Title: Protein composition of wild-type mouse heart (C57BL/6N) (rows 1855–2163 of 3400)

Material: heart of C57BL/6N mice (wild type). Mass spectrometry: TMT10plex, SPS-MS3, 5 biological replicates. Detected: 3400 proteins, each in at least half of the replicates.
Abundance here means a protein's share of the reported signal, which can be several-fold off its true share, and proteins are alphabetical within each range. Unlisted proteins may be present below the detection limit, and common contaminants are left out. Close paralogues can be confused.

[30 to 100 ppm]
- Acta1
- Arhgef17
- Ddost
- Fars2
- Fkbp2
- Hint3
- Lactb
- Mrpl27
- Pex14
- Pin4
- Ppp2r5a
- Rab6a
- Sdf4
- Sod3
- Zc3h15

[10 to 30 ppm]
- Abcb7
- Abi1
- Add2
- Adipoq
- Adprs
- Adrm1
- Akr1e2
- Akt1
- Alas1
- Alkbh7
- Aplp2
- Apoc2
- Arhgap18
- Arih1
- Armt1
- Arvcf
- Asb2
- Atp2b1
- Atp6v1f
- Aurkaip1
- Azgp1
- Bsdc1
- C2cd6
- C8a
- C9
- Cab39
- Carhsp1
- Ccdc127
- Ccdc25
- Ccdc6
- Ccdc9
- Ccn2
- Ccser2
- Cd300lg
- Cd5l
- Cdc42ep1
- Cdh5
- Chmp3
- Chmp5
- Chordc1
- Chtop
- Cirbp
- Cmbl
- Col18a1
- Col5a1/Col11a1
- Commd1
- Commd3
- Copg1
- Cpeb2
- Ctps1
- Cul1
- Cul4a
- Cwc15
- Cygb
- Dab2
- Dars2
- Dcaf6
- Dctn4
- Dennd4c
- Dhx30
- Dmac2l
- Dnajb11
- Dnajb6
- Dnajc15
- Dtnbp1
- Dusp23
- Echdc2
- Eif3g
- Eif3k
- Eif4ebp1
- Emd
- Enah
- Eno2
- F12
- Fbln5
- Fcho2
- Fn3krp
- Fsd1l
- Fsd2
- Gaa
- Gabarap/Gabarapl1
- Gadd45gip1
- Gbp6
- Ggct
- Gmfb
- Gmppa
- Gnao1
- Gpc1
- Gpx3
- Grb14
- Gsk3a
- Gtf2f2
- Hax1
- Hbs1l
- Hectd1
- Hhatl
- Homer3
- Hook1
- Hspa12b
- Hspb3
- Htatsf1
- Htra1
- Ide
- Ighg3
- Inpp1
- Ipo7
- Isg15
- Itga8
- Itgav
- Itgb6
- Itih3
- Jpt1
- Kif13a
- Kif3b
- Klkb1
- Kpna1
- Kyat1
- Lamtor3
- Lcmt1
- Lgalsl
- Limd1
- Lipe
- Lmod1
- Lsm7
- Ltbp1
- Lyrm9
- Maged1
- Maip1
- Map3k20
- Mapk12
- Mapk3
- Mbl2
- Mcam
- Mesd
- Mfge8
- Micall1
- Mink1
- Mipep
- Mpdz
- Mpp7
- Mrpl14
- Mrpl34
- Mrpl42
- Mrpl45
- Mrpl48
- Mrpl53
- Mrpl55
- Mrps28
- Mrps6
- Mtch2
- Mthfsl
- Mtpap
- Naa10
- Nae1
- Naxd
- Ncbp2as2
- Ncoa5
- Ndufaf5
- Ndufaf8
- Ndufb1
- Ndufb2
- Nfic
- Nkiras2
- Nme1
- Nme3
- Nrdc
- Nt5c1a
- Nudt3
- Nufip2
- Numb
- Nup54
- Nup58
- Ogt
- Otud4
- P4ha1
- Pank4
- Pbdc1
- Pcyt2
- Pdxk
- Plekha7
- Poldip2
- Pon1
- Ppm1f
- Ppox
- Ppp1ca
- Ppp2r3a
- Ppp2r5d
- Ppp6r2
- Prepl
- Prkab2
- Prkaca
- Prrc2b
- Psmd14
- Psmd5
- Ptgfrn
- Ptpa
- Ptrhd1
- Pvalb
- Q5EBG8 – Uncharacterized protein C1orf50 homolog
- Q8K039 – Uncharacterized protein KIAA1143 homolog
- Q8VE95 – UPF0598 protein C8orf82 homolog
- Q9CRC3 – UPF0235 protein C15orf40 homolog
- Rab10
- Rab1b
- Rab3a
- Rab3gap1
- Rabgap1
- Ralgapa1
- Rars2
- Rbp4
- Rc3h2
- Rheb
- Rhot1
- Rilpl1
- Rnf214
- Rpl22l1
- Rps27l
- Rras2
- RtcA
- Rtn4
- Rufy3
- Sacm1l
- Sar1a
- Schip1/Iqcj-Schip1
- Scrn2
- Sdhaf3
- Sdsl
- Sec23a
- Sec24c
- Sephs1
- Sgcg
- Shc1
- Shroom3
- Sirt2
- Slc16a1
- Slc25a46
- Sms
- Snf8
- Snrpb2
- Snrpf
- Sntb2
- Snx18
- Snx27
- Sorbs3
- Spag7
- Spg7
- Spryd4
- Srpk2
- Srsf11
- Stard10
- Stat5b
- Stau2
- Stk39
- Stub1
- Styxl2
- Taf15
- Tamm41
- Taok1
- Tbc1d4
- Tcea3
- Tdrd3
- Tdrkh
- Tfrc
- Tha1
- Tinagl1
- Tmem109
- Tmem65
- Tom1l1
- Tomm6
- Top3b
- Tppp
- Triobp
- Trip6
- Trmt10c
- Tsc22d2
- Uap1
- Uba5
- Ubap2
- Ubfd1
- Ufc1
- Upf2
- Urod
- Uros
- Usp47
- Usp9x
- Vcan
- Vps13d
- Vps28
- Vps29
- Vps37b
- Wasl
- Ybx3
- Ythdf1
- Znf521